== Mus musculus Npepps – Puromycin-sensitive aminopeptidase (entries 1 to 251 of 502) ==

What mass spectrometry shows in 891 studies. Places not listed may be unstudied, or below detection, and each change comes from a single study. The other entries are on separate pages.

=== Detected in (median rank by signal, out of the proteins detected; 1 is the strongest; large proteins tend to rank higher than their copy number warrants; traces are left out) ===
- KPK cells  rank 84 of 3700 (1 study)
- lung fibroblasts  rank 120 of 7100 (1 study)
- spinal cord stem cell cultures  rank 110 of 4900 (1 study)
- lens fiber cells  rank 82 of 2300 (1 study)
- midbrain  rank 130 of 5100 (1 study)
- prefrontal cortex  rank 170 of 5600 (4 studies, 99 to 190)
- cortical cultures (Mus musculus with Human alphaherpesvirus 1)  rank 150 of 4100 (1 study)
- embryo head  rank 200 of 7400 (1 study)
- LLC cells  rank 180 of 5500 (1 study)
- cortico-hippocampal neurons  rank 150 of 3800 (1 study)
- spinal cord neural stem cells  rank 180 of 5400 (1 study)
- thalamus  rank 190 of 5200 (2 studies, 130 to 240)
- hippocampal slice culture  rank 110 of 1800 (1 study)
- cortical astrocytes  rank 170 of 3900 (2 studies, 110 to 230)
- cultured hippocampal neurons  rank 180 of 4400 (1 study)
- cortical cultures  rank 180 of 4200 (1 study)
- ventral tegmental area  rank 160 of 3200 (1 study)
- rectus femoris muscle  rank 150 of 2700 (1 study)
- cortical neurons (Mus musculus with West Nile virus)  rank 200 of 4800 (1 study)
- skin fibroblasts  rank 220 of 5400 (1 study)
- forebrain  rank 210 of 4700 (2 studies, 98 to 320)
- peripheral nerve  rank 170 of 2900 (1 study)
- diaphragm  rank 250 of 6100 (1 study)
- KP-1 cells  rank 190 of 3600 (1 study)
- hippocampal neurons  rank 280 of 7300 (2 studies, 100 to 460)
- pericytes  rank 230 of 5000 (1 study)
- brain  rank 220 of 4400 (48 studies, middle half 150 to 420)
- gastruloids  rank 240 of 5000 (1 study)
- neocortex  rank 240 of 5100 (1 study)
- B16 cells  rank 260 of 5600 (1 study)
- monocytic MDSCs  rank 150 of 1900 (1 study)
- cerebral cortex  rank 230 of 4400 (16 studies, middle half 190 to 440)
- lung neutrophils  rank 220 of 4000 (2 studies, 210 to 240)
- hypothalamus  rank 220 of 3900 (9 studies, middle half 200 to 350)
- brain interstitial fluid  rank 83 of 510 (1 study)
- striatum  rank 260 of 4700 (11 studies, middle half 220 to 370)
- B16-F10 cells  rank 320 of 7400 (1 study)
- ML-1 cells  rank 320 of 7000 (1 study)
- hippocampus  rank 250 of 4100 (48 studies, middle half 180 to 400)
- neural retina  rank 310 of 6200 (2 studies, 150 to 480)
- embryo  rank 290 of 5400 (2 studies, 45 to 540)
- corpus callosum  rank 300 of 5100 (2 studies, 160 to 440)
- lymph node T cells  rank 350 of 7000 (1 study)
- nucleus pulposus  rank 280 of 4300 (1 study)
- cortex  rank 250 of 3400 (4 studies, 140 to 300)
- suprachiasmatic nucleus  rank 170 of 1500 (1 study)
- iKras PDAC cells  rank 310 of 5100 (1 study)
- cortical neurons  rank 300 of 4900 (9 studies, middle half 210 to 510)
- NCU10K cells  rank 280 of 3600 (1 study)
- lens  rank 270 of 3100 (2 studies, 180 to 360)
- bone marrow neutrophils  rank 300 of 3700 (4 studies, 160 to 730)
- NIH-3T3 cells  rank 330 of 4300 (9 studies, middle half 280 to 360)
- olfactory bulb  rank 310 of 3600 (3 studies, 100 to 540)
- liver sinusoidal endothelial cells  rank 420 of 6500 (1 study)
- mixed forebrain culture  rank 300 of 3300 (1 study)
- muscle  rank 310 of 3500 (3 studies, 200 to 360)
- TtT/GF cells  rank 230 of 2000 (1 study)
- lineage-negative bone marrow cells  rank 340 of 4000 (1 study)
- LM3 cells  rank 410 of 5800 (1 study)
- small intestine  rank 390 of 5200 (3 studies, 340 to 720)
- Th17 cells  rank 370 of 4600 (2 studies, 280 to 460)
- glomeruli  rank 550 of 9700 (1 study)
- pancreatic islets  rank 410 of 5500 (7 studies, 250 to 740)
- E0771 cells  rank 440 of 6000 (1 study)
- late 2-cell embryo  rank 420 of 5200 (2 studies, 71 to 770)
- fibroblasts  rank 470 of 6400 (2 studies, 240 to 700)
- ventral mesencephalon  rank 230 of 1500 (1 study)
- triceps brachii muscle  rank 260 of 2000 (1 study)
- NSC-34 cells  rank 470 of 6300 (1 study)
- late 1-cell embryo  rank 430 of 5200 (2 studies, 61 to 810)
- retina  rank 330 of 3000 (16 studies, middle half 130 to 450)
- medial prefrontal cortex  rank 300 of 2400 (1 study)
- muscle-tendon junction  rank 360 of 3400 (1 study)
- podocytes  rank 450 of 5500 (2 studies, 150 to 750)
- CGR8 cells  rank 470 of 6000 (1 study)
- nucleus accumbens  rank 260 of 1700 (4 studies, 200 to 260)
- medial forebrain bundle  rank 240 of 1500 (1 study)
- preosteoclasts  rank 470 of 5600 (1 study)
- caudate putamen  rank 240 of 1500 (1 study)
- soleus muscle  rank 340 of 2700 (9 studies, middle half 230 to 410)
- tear fluid  rank 230 of 1300 (2 studies, 94 to 370)
- heart infarct border zone  rank 350 of 2900 (1 study)
- embryonic cerebral cortex  rank 510 of 6200 (2 studies, 450 to 570)
- primary neurons  rank 470 of 5000 (2 studies, 330 to 610)
- head  rank 500 of 5800 (1 study)
- colon epithelial cells  rank 450 of 4700 (5 studies, 310 to 2100)
- saliva  rank 350 of 2700 (1 study)
- right atrium  rank 500 of 5500 (2 studies, 420 to 580)
- spinal cord  rank 380 of 3300 (6 studies, 170 to 580)
- cardiac endothelial cells  rank 310 of 2100 (1 study)
- extensor digitorum longus muscle  rank 390 of 3400 (2 studies, 270 to 520)
- left atrium  rank 490 of 5300 (2 studies, 410 to 580)
- distal colon  rank 520 of 6000 (1 study)
- proximal colon  rank 530 of 5900 (1 study)
- embryonic stem cells  rank 480 of 4900 (26 studies, middle half 370 to 760)
- activated CD4+ T cells  rank 470 of 4600 (2 studies, 420 to 520)
- skeletal muscle  rank 390 of 3200 (16 studies, middle half 240 to 520)
- brainstem  rank 490 of 5000 (2 studies, 390 to 600)
- C2C12 cells  rank 600 of 7200 (1 study)
- plantaris muscle  rank 120 of 300 (1 study)
- alveolar type 2 cells  rank 440 of 3700 (1 study)
- cortical thymic epithelial cells  rank 390 of 2900 (1 study)
- lung tumor  rank 510 of 5000 (2 studies, 390 to 640)
- reprogrammed hepatocytes  rank 450 of 3800 (1 study)
- forepaw  rank 440 of 3500 (1 study)
- somites  rank 640 of 7500 (1 study)
- Th2 cells  rank 630 of 7200 (2 studies, 530 to 730)
- inhibitory forebrain neurons  rank 460 of 3800 (1 study)
- anterior presomitic mesoderm  rank 650 of 7500 (1 study)
- brain endothelial cells  rank 490 of 4300 (5 studies, 440 to 1200)
- reticulocytes  rank 340 of 2000 (1 study)
- pancreatic cancer cells  rank 640 of 7100 (1 study)
- retinal progenitor cells  rank 520 of 4700 (1 study)
- submandibular gland  rank 470 of 3900 (1 study)
- motor cortex  rank 350 of 2100 (1 study)
- mini-oocytes  rank 600 of 6000 (1 study)
- left ventricle  rank 520 of 4600 (7 studies, 170 to 780)
- back skin  rank 460 of 3600 (1 study)
- posterior presomitic mesoderm  rank 670 of 7400 (1 study)
- blood basophils  rank 480 of 3700 (1 study)
- sublingual gland  rank 490 of 3900 (1 study)
- synovial fluid  rank 350 of 2000 (1 study)
- astrocytes  rank 660 of 6800 (2 studies, 460 to 860)
- intestinal organoids  rank 540 of 4600 (3 studies, 520 to 1300)
- spermatogonia  rank 620 of 5900 (2 studies, 560 to 680)
- naive CD4+ T cells  rank 480 of 3500 (4 studies, 270 to 760)
- MPC3 cells  rank 420 of 2500 (1 study)
- dentate gyrus  rank 520 of 3800 (2 studies, 360 to 680)
- flexor digitorum brevis muscle  rank 350 of 1700 (1 study)
- frontal cortex  rank 560 of 4200 (3 studies, 550 to 580)
- right ventricle  rank 600 of 4800 (4 studies, 390 to 740)
- heart left ventricle  rank 440 of 2500 (8 studies, middle half 340 to 510)
- neural progenitor cells  rank 590 of 4600 (2 studies, 260 to 930)
- cerebellum  rank 520 of 3500 (12 studies, middle half 460 to 570)
- neuroblastoma tumor  rank 800 of 8200 (2 studies, 540 to 1100)
- pluripotent stem cells  rank 740 of 7000 (1 study)
- T cells  rank 690 of 6100 (3 studies, 420 to 1100)
- tail tendon  rank 430 of 2300 (1 study)
- neural stem cells  rank 540 of 3600 (4 studies, 190 to 940)
- CLU177 cells  rank 580 of 4100 (1 study)
- gastrocnemius muscle  rank 430 of 2300 (8 studies, middle half 320 to 510)
- EpH4 cells  rank 380 of 1800 (1 study)
- large intestine  rank 780 of 7300 (1 study)
- muscle stem cells  rank 720 of 5900 (2 studies, 380 to 1100)
- myeloid-derived suppressor cells  rank 170 of 340 (1 study)
- cornea  rank 300 of 1000 (2 studies, 280 to 320)
- germinal vesicle oocytes  rank 580 of 3800 (2 studies, 520 to 640)
- gonadal adipose tissue  rank 760 of 6400 (1 study)
- activated B cells  rank 840 of 7800 (2 studies, 740 to 930)
- MIN6 cells  rank 720 of 5600 (2 studies, 480 to 950)
- muscle satellite cells  rank 500 of 2700 (1 study)
- sciatic nerve  rank 710 of 5500 (6 studies, 140 to 1000)
- AML12 cells  rank 620 of 4100 (3 studies, 280 to 920)
- heart  rank 560 of 3400 (36 studies, middle half 380 to 800)
- spleen B cells  rank 740 of 5900 (2 studies, 740 to 750)
- liver endothelial cells  rank 620 of 4100 (1 study)
- MII oocytes  rank 700 of 5200 (3 studies, 58 to 900)
- cytotoxic T cells  rank 780 of 6600 (5 studies, 650 to 1100)
- blood myeloid cells  rank 750 of 6000 (1 study)
- N9 microglia  rank 780 of 6300 (1 study)
- colon (Mus musculus with Citrobacter rodentium)  rank 670 of 4700 (1 study)
- Purkinje cells  rank 520 of 2600 (1 study)
- cortical projection neurons  rank 380 of 1400 (1 study)
- alveolar macrophages  rank 640 of 4000 (1 study)
- testis  rank 730 of 5200 (9 studies, middle half 620 to 1200)
- spermatocytes  rank 860 of 7000 (1 study)
- Pfa1 cells  rank 660 of 4100 (1 study)
- jejunum  rank 690 of 4500 (4 studies, 290 to 1000)
- full-grown oocytes  rank 580 of 3200 (2 studies, 510 to 660)
- Paneth cells (Mus musculus with Salmonella enterica)  rank 700 of 4600 (1 study)
- bone marrow  rank 700 of 4400 (4 studies, 550 to 1200)
- embryonic fibroblasts  rank 740 of 5000 (25 studies, middle half 560 to 1100)
- quadriceps muscle  rank 580 of 3100 (3 studies, 270 to 960)
- cecum  rank 680 of 4200 (1 study)
- Ba/F3 cells  rank 740 of 4900 (3 studies, 560 to 1000)
- tibialis anterior muscle  rank 460 of 1900 (4 studies, 370 to 740)
- ovary  rank 880 of 6900 (2 studies, 620 to 1100)
- immortalized macrophages  rank 620 of 3400 (2 studies, 520 to 720)
- cardiac outflow tract  rank 840 of 6200 (1 study)
- blood progenitor cells  rank 970 of 8300 (1 study)
- AML cells  rank 800 of 5600 (1 study)
- cornea (Mus musculus with Homo sapiens)  rank 310 of 830 (1 study)
- lymph node fibroblastic reticular cells  rank 560 of 2800 (1 study)
- hippocampal CA pyramidal cell layer  rank 660 of 3800 (1 study)
- cardiomyocytes  rank 430 of 1600 (4 studies, 380 to 490)
- spleen  rank 860 of 6300 (12 studies, middle half 570 to 1400)
- thymus  rank 960 of 7800 (3 studies, 360 to 1200)
- cultured microglia  rank 910 of 7000 (1 study)
- Hoxb8-derived neutrophils  rank 680 of 3900 (1 study)
- dentate gyrus granule cell layer  rank 680 of 3700 (1 study)
- B cells  rank 860 of 6000 (3 studies, 380 to 1300)
- forebrain excitatory neurons  rank 760 of 4700 (1 study)
- thoracic aorta  rank 990 of 7900 (1 study)
- lung tumor-derived cells  rank 470 of 1800 (1 study)
- Paneth cells  rank 750 of 4600 (1 study)
- paw skin  rank 930 of 6900 (2 studies, 830 to 1000)
- bEnd.3 cells  rank 820 of 5300 (2 studies, 560 to 1100)
- dorsal root ganglion macrophages  rank 480 of 1900 (1 study)
- CD4+ T cells  rank 920 of 6600 (8 studies, middle half 830 to 1200)
- aorta  rank 680 of 3600 (5 studies, 240 to 1100)
- bone marrow pro/pre-B cells  rank 740 of 4200 (1 study)
- Y1 cells  rank 670 of 3400 (1 study)
- colon epithelium (Mus musculus with Citrobacter rodentium)  rank 920 of 6300 (1 study)
- IMG microglial cells  rank 1000 of 7700 (2 studies)
- spinal cord macrophages  rank 1100 of 8400 (1 study)
- spleen T cells  rank 670 of 3300 (1 study)
- C2C12 myoblasts  rank 490 of 1700 (1 study)
- bone marrow-derived dendritic cells (Mus musculus with Murine coronavirus)  rank 610 of 2600 (1 study)
- T-cell blasts  rank 770 of 4100 (1 study)
- feces (microbial community with Mus musculus)  rank 330 of 750 (1 study)
- mIMCD-3 cells  rank 870 of 5100 (2 studies, 680 to 1000)
- kidney  rank 870 of 5100 (26 studies, middle half 690 to 1100)
- rod photoreceptors  rank 400 of 1100 (1 study)
- calvarial osteoblasts  rank 850 of 4800 (1 study)
- pancreatic cancer organoids  rank 880 of 5100 (1 study)
- 8-cell embryo  rank 530 of 1900 (4 studies, 300 to 760)
- MH22a cells  rank 980 of 6300 (1 study)
- tenocytes  rank 980 of 6200 (1 study)
- colon  rank 730 of 3400 (11 studies, middle half 630 to 860)
- back skin dermis  rank 550 of 1900 (1 study)
- pancreatic epithelial cells  rank 920 of 5400 (1 study)
- skin  rank 650 of 2600 (4 studies, 510 to 1200)
- C2C12 myotubes  rank 770 of 3700 (4 studies, 540 to 1400)
- ear dermis  rank 570 of 2000 (1 study)
- subcutaneous white adipose tissue  rank 1000 of 6100 (3 studies, 880 to 1200)
- cortical GFP-negative cells  rank 800 of 3900 (2 studies, 440 to 1200)
- intestine  rank 1000 of 6000 (4 studies, 670 to 2100)
- cochlea  rank 460 of 1300 (1 study)
- naive CD8+ T cells  rank 890 of 4700 (2 studies, 870 to 910)
- 4-cell embryo  rank 540 of 1700 (4 studies, 310 to 730)
- subcutaneous adipose tissue  rank 1000 of 6200 (2 studies, 900 to 1200)
- cone photoreceptors  rank 440 of 1100 (1 study)
- epididymal white adipose tissue  rank 920 of 4800 (5 studies, 510 to 1200)
- microglia  rank 1000 of 5600 (10 studies, middle half 740 to 1200)
- pulmonary artery smooth muscle cells  rank 630 of 2200 (1 study)
- small cell lung cancer cells  rank 1000 of 5700 (1 study)
- kidney tubules  rank 1100 of 6100 (2 studies, 920 to 1200)
- activated splenocytes  rank 960 of 5000 (1 study)
- bone marrow monocytes  rank 870 of 4100 (1 study)
- 3T3-L1 adipocytes  rank 740 of 3000 (1 study)
- hepatocytes  rank 1100 of 6600 (3 studies, 930 to 3200)
- dorsal root ganglion  rank 1200 of 7900 (3 studies, 250 to 1400)
- lung  rank 980 of 5000 (21 studies, middle half 800 to 1300)
- skeletal muscle endothelial cells  rank 390 of 810 (1 study)
- 2-cell embryo  rank 590 of 1800 (2 studies, 570 to 620)
- kidney medullary cells  rank 900 of 4200 (1 study)
- hepatoma cells  rank 1300 of 8600 (1 study)
- adipose tissue  rank 1100 of 6500 (1 study)
- MutuDC cells  rank 1100 of 6400 (1 study)
- amniotic fluid  rank 330 of 530 (1 study)
- mesangial cells  rank 840 of 3500 (1 study)